HBA1 (Hemoglobin subunit alpha) in Homo sapiens (entries 1 to 224 of 448)

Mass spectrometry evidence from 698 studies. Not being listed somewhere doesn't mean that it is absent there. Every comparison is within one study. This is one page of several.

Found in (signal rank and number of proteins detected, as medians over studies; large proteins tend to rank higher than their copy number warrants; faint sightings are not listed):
* head and neck squamous cell carcinoma tumor  no. 1 of 9200 (1 study)
* spleen  no. 1 of 3200 (1 study)
* placental villi  no. 1 of 3200 (1 study)
* placental villi (Homo sapiens with Zika virus)  no. 1 of 3200 (1 study)
* medulloblastoma tumor  no. 2 of 8300 (1 study)
* medulloblastoma  no. 2 of 8200 (1 study)
* lung adenocarcinoma  no. 2 of 4800 (2 studies)
* liver metastasis  no. 3 of 7000 (1 study)
* subcutaneous adipose tissue  no. 2 of 3100 (4 studies, 1 to 3)
* adrenal medulla  no. 2 of 2400 (1 study)
* bile  no. 2 of 2000 (2 studies)
* infected red blood cells (Plasmodium falciparum with Homo sapiens)  no. 2 of 1900 (1 study)
* colorectal tumor  no. 3 of 4000 (5 studies, 2 to 8)
* bone marrow reticulocytes  no. 2 of 1700 (1 study)
* mural thrombus  no. 2 of 1700 (1 study)
* surgical drain fluid  no. 2 of 1700 (1 study)
* colon mucosa  no. 3 of 3700 (4 studies, 2 to 7)
* paraganglioma  no. 3 of 3500 (1 study)
* gingiva  no. 2 of 1400 (1 study)
* motor cortex  no. 3 of 3000 (1 study)
* lung tumor  no. 4 of 4100 (4 studies, 1 to 33)
* left atrium  no. 4 of 5300 (1 study)
* myocardium  no. 3 of 2800 (1 study)
* reticulocytes  no. 2 of 1200 (1 study)
* urinary bladder  no. 4 of 4600 (1 study)
* trigeminal ganglion  no. 3 of 2300 (1 study)
* visceral adipose tissue  no. 3 of 2300 (3 studies, 2 to 4)
* blood  no. 2 of 950 (3 studies, 1 to 5)
* thyroid  no. 3 of 1900 (3 studies, 3 to 5)
* teratoma  no. 4 of 3400 (1 study)
* ovarian tumor  no. 6 of 7300 (3 studies, 3 to 23)
* glioblastoma tumor  no. 4 of 3100 (1 study)
* vertebral bone marrow  no. 2 of 760 (1 study)
* lung alveoli  no. 3 of 1700 (1 study)
* liver  no. 5 of 4600 (21 studies, middle half 4 to 10)
* lung  no. 4 of 2600 (11 studies, middle half 2 to 7)
* thyroid gland  no. 5 of 4000 (3 studies, 3 to 6)
* intestine  no. 4 of 2400 (2 studies, 3 to 5)
* metastatic pancreatic ductal adenocarcinoma tumor  no. 7 of 7000 (1 study)
* ileum  no. 5 of 3500 (1 study)
* middle temporal gyrus  no. 5 of 3200 (1 study)
* sensorimotor cortex  no. 5 of 3200 (1 study)
* glioblastoma  no. 4 of 2000 (4 studies, 3 to 7)
* red blood cells  no. 2 of 480 (8 studies, middle half 2 to 2)
* occipital artery  no. 6 of 4200 (1 study)
* temporal artery  no. 6 of 4200 (1 study)
* high-grade glioma  no. 6 of 3500 (2 studies, 1 to 10)
* thrombus  no. 4 of 1800 (2 studies, 2 to 6)
* colon  no. 5 of 2700 (9 studies, middle half 3 to 14)
* melanoma tumor  no. 5 of 2700 (1 study)
* cerebral arteries  no. 2 of 430 (1 study)
* sural nerve  no. 3 of 920 (1 study)
* femoral artery  no. 6 of 3600 (1 study)
* tonsil  no. 6 of 3600 (2 studies, 4 to 8)
* Burkitt lymphoma tumor  no. 7 of 4900 (1 study)
* brain capillary  no. 2 of 390 (1 study)
* sonicate fluid  no. 4 of 1900 (2 studies, 2 to 7)
* right atrial appendage  no. 7 of 3900 (1 study)
* adrenal gland  no. 9 of 6300 (3 studies, 5 to 22)
* brain  no. 8 of 4300 (6 studies, 2 to 50)
* melanoma  no. 9 of 6100 (2 studies)
* abdominal aorta  no. 3 of 600 (1 study)
* meningioma  no. 4 of 1100 (3 studies, 1 to 4)
* infrarenal aorta  no. 6 of 2300 (1 study)
* breast  no. 6 of 1900 (4 studies, 3 to 28)
* colon submucosa/wall  no. 7 of 3000 (1 study)
* oral squamous cell carcinoma  no. 9 of 4600 (1 study)
* alveoli  no. 5 of 1400 (1 study)
* pancreatic stroma  no. 6 of 2000 (1 study)
* duodenum  no. 5 of 1300 (2 studies, 3 to 7)
* anus  no. 7 of 2600 (1 study)
* colorectal adenoma  no. 10 of 5200 (2 studies, 9 to 11)
* pancreatic tumor  no. 10 of 5100 (2 studies, 5 to 15)
* nasal mucosa  no. 7 of 2400 (2 studies, 3 to 11)
* muscle-tendon tissue  no. 8 of 3000 (1 study)
* mitral valve  no. 8 of 3000 (1 study)
* ascending colon  no. 7 of 2300 (1 study)
* skull bone marrow  no. 10 of 4300 (1 study)
* jejunum  no. 2 of 160 (1 study)
* lymph node perfusate  no. 6 of 1500 (1 study)
* epithelium overlying fibroblastic foci  no. 8 of 2500 (1 study)
* gingival crevicular fluid (Homo sapiens with microbial community)  no. 8 of 2500 (1 study)
* jejunal mucosa  no. 13 of 6400 (1 study)
* seminal vesicle  no. 7 of 1800 (1 study)
* peritoneum  no. 3 of 320 (1 study)
* amnion  no. 8 of 2100 (1 study)
* placenta  no. 7 of 1600 (3 studies, 1 to 14)
* mobilized peripheral blood CD34+ cells  no. 16 of 8300 (1 study)
* pancreas  no. 9 of 2600 (5 studies, 2 to 650)
* frontal cortex  no. 10 of 3500 (4 studies, 4 to 21)
* aortic valve  no. 11 of 3800 (1 study)
* lymph node  no. 8 of 2000 (1 study)
* kidney  no. 9 of 2500 (9 studies, middle half 4 to 39)
* meninges  no. 10 of 2800 (2 studies, 1 to 18)
* honeycomb cyst airway  no. 11 of 3500 (1 study)
* lymph  no. 3 of 250 (1 study)
* peripheral nerve  no. 4 of 450 (1 study)
* dermis  no. 9 of 2300 (3 studies, 7 to 26)
* cerebellum  no. 12 of 3700 (3 studies, 8 to 27)
* kidney stone  no. 4 of 400 (1 study)
* exocrine pancreas parenchyma  no. 10 of 2500 (1 study)
* distal colon  no. 8 of 1600 (1 study)
* skeletal muscle fibers  no. 9 of 2000 (3 studies, 9 to 48)
* pelvis bone marrow  no. 15 of 5500 (1 study)
* proximal colon  no. 8 of 1600 (1 study)
* vertebra bone marrow  no. 15 of 5400 (1 study)
* terminal ileum  no. 8 of 1500 (1 study)
* skeletal muscle  no. 10 of 2100 (16 studies, middle half 8 to 20)
* mature scar  no. 8 of 1400 (1 study)
* cerebral cortex  no. 14 of 4600 (6 studies, 8 to 66)
* vestibular schwannoma  no. 5 of 530 (1 study)
* wound fluid  no. 6 of 750 (1 study)
* jaw bone  no. 3 of 190 (1 study)
* carotid artery  no. 8 of 1200 (2 studies, 5 to 11)
* medulla oblongata  no. 13 of 2900 (1 study)
* dorsolateral prefrontal cortex  no. 13 of 2800 (1 study)
* white matter  no. 12 of 2000 (4 studies, 5 to 70)
* gingival crevicular fluid  no. 8 of 880 (1 study)
* kidney tubules  no. 19 of 5000 (1 study)
* pelvis  no. 20 of 5400 (1 study)
* bile duct  no. 14 of 2800 (2 studies, 10 to 19)
* olfactory mucosa  no. 16 of 3300 (1 study)
* right atrium  no. 20 of 5200 (2 studies, 6 to 35)
* brainstem  no. 18 of 4000 (1 study)
* skin  no. 12 of 1800 (16 studies, middle half 6 to 41)
* fibroblastic foci  no. 13 of 2000 (2 studies, 9 to 17)
* occipital cortex  no. 18 of 3800 (1 study)
* right ventricle myocardium  no. 15 of 2600 (1 study)
* hippocampus  no. 19 of 4100 (2 studies, 7 to 31)
* nasal secretions  no. 11 of 1400 (1 study)
* glomeruli  no. 8 of 610 (4 studies, 4 to 12)
* uterosacral ligament  no. 9 of 870 (1 study)
* skull  no. 20 of 4200 (2 studies, 15 to 25)
* substantia nigra  no. 18 of 3200 (4 studies, 5 to 38)
* esophagus  no. 16 of 2800 (6 studies, 2 to 240)
* breast tumor  no. 18 of 3200 (9 studies, middle half 8 to 120)
* bronchoalveolar lavage fluid  no. 14 of 1800 (5 studies, 6 to 47)
* craniopharyngioma  no. 20 of 3600 (1 study)
* amygdala  no. 14 of 1700 (1 study)
* dental pulp  no. 10 of 870 (1 study)
* parietal cortex  no. 21 of 3700 (1 study)
* cerebral thrombus  no. 8 of 530 (1 study)
* frontal lobe  no. 19 of 3000 (1 study)
* cerebellar cortex  no. 10 of 790 (1 study)
* leukemic stem/progenitor cells  no. 32 of 7800 (1 study)
* olfactory bulb  no. 20 of 3000 (2 studies, 14 to 26)
* tumor interstitial fluid  no. 14 of 1400 (2 studies, 12 to 16)
* mammary gland  no. 12 of 950 (1 study)
* appendix  no. 18 of 2000 (1 study)
* bronchoalveolar lavage fluid (Homo sapiens with Severe acute respiratory syndrome coronavirus 2)  no. 11 of 720 (1 study)
* stool microbiome (microbial community with Homo sapiens)  no. 11 of 720 (1 study)
* pleura  no. 31 of 5500 (1 study)
* spinal cord  no. 12 of 820 (1 study)
* vertebral bone  no. 8 of 360 (1 study)
* vertebra  no. 33 of 5700 (1 study)
* prostate  no. 18 of 1600 (4 studies, 4 to 70)
* synovial membrane  no. 38 of 7000 (1 study)
* heart  no. 22 of 2400 (6 studies, 6 to 55)
* temporal lobe  no. 29 of 3800 (1 study)
* retina  no. 31 of 4100 (2 studies)
* small airway  no. 27 of 2600 (1 study)
* neural retina  no. 15 of 810 (1 study)
* ovarian carcinoma  no. 37 of 4400 (1 study)
* soleus muscle  no. 38 of 4700 (2 studies, 10 to 67)
* endometrium  no. 39 of 4000 (1 study)
* chorionic villus  no. 17 of 680 (1 study)
* left ventricle myocardium  no. 34 of 2700 (3 studies, 16 to 38)
* thoracic aorta  no. 56 of 6800 (1 study)
* dorsal subventricular zone  no. 19 of 770 (1 study)
* cerebellar white matter  no. 21 of 890 (1 study)
* kidney tubulointerstitium  no. 59 of 6800 (1 study)
* interventricular septum  no. 53 of 5400 (1 study)
* left atrial appendage  no. 34 of 2200 (1 study)
* drain fluid  no. 28 of 1500 (1 study)
* left ventricle  no. 52 of 5000 (5 studies, 12 to 140)
* carotid atherosclerotic plaque  no. 42 of 3000 (2 studies, 5 to 78)
* intervertebral disc  no. 8 of 110 (1 study)
* coronary artery  no. 23 of 880 (1 study)
* glomerulus  no. 31 of 1400 (5 studies, 11 to 2300)
* intracranial artery  no. 17 of 420 (1 study)
* striatum  no. 25 of 840 (1 study)
* ovary  no. 52 of 3600 (2 studies, 6 to 99)
* oral squamous cell carcinoma tissue  no. 37 of 1700 (1 study)
* lateral ganglionic eminence  no. 25 of 770 (1 study)
* tooth dentine  no. 10 of 120 (1 study)
* medial ganglionic eminence  no. 26 of 760 (1 study)
* outer annulus fibrosus  no. 39 of 1500 (1 study)
* temporal cortex  no. 71 of 4800 (2 studies, 23 to 120)
* cervix  no. 23 of 460 (1 study)
* colon goblet cells  no. 90 of 6800 (1 study)
* heart left ventricle  no. 66 of 3100 (5 studies, 18 to 160)
* bone marrow plasma cells  no. 99 of 5900 (1 study)
* dentate gyrus  no. 96 of 4900 (1 study)
* IVF culture medium  no. 13 of 88 (1 study)
* subplate  no. 42 of 830 (1 study)
* epidermis  no. 72 of 2300 (3 studies, 52 to 100)
* blood plasma (Homo sapiens with Severe acute respiratory syndrome coronavirus 2)  no. 26 of 290 (1 study)
* arterial media  no. 40 of 670 (1 study)
* iris  no. 82 of 2800 (1 study)
* inner annulus fibrosus  no. 49 of 970 (1 study)
* cortical plate  no. 87 of 2600 (1 study)
* upper respiratory tract swabs (Homo sapiens with Severe acute respiratory syndrome coronavirus 2)  no. 61 of 1200 (1 study)
* breast lobules  no. 53 of 900 (1 study)
* acute myeloid leukemia cells  no. 120 of 4300 (1 study)
* metastatic tumor  no. 82 of 2100 (1 study)
* brain parenchyma  no. 44 of 570 (1 study)
* gastric tumor tissue immune cells  no. 78 of 1600 (1 study)
* peripheral blood leukocytes  no. 120 of 4100 (1 study)
* amniotic fluid cells  no. 83 of 1800 (3 studies, 80 to 320)
* Ewing sarcoma xenograft tumors (Homo sapiens with Mus musculus)  no. 150 of 5600 (1 study)
* prefrontal cortex  no. 140 of 5000 (2 studies, 9 to 280)
* synovial fluid  no. 41 of 400 (2 studies, 15 to 67)
* saliva  no. 59 of 740 (13 studies, middle half 26 to 100)
* exhaled breath condensate  no. 36 of 270 (1 study)
* tubulointerstitium  no. 79 of 1300 (1 study)
* skin tumor  no. 130 of 3500 (2 studies, 62 to 210)
* platelets  no. 140 of 3500 (3 studies, 90 to 220)
* vagina (microbial community with Homo sapiens)  no. 55 of 520 (1 study)
* hepatocyte spheroids  no. 150 of 3200 (3 studies, 98 to 440)
* follicular fluid  no. 63 of 590 (2 studies, 44 to 82)
* epiretinal membrane  no. 88 of 1200 (1 study)
* NP/inner annulus fibrosus  no. 85 of 990 (1 study)
* chorionic villi  no. 94 of 1100 (2 studies, 88 to 100)
* blood plasma  no. 51 of 300 (71 studies, middle half 29 to 68)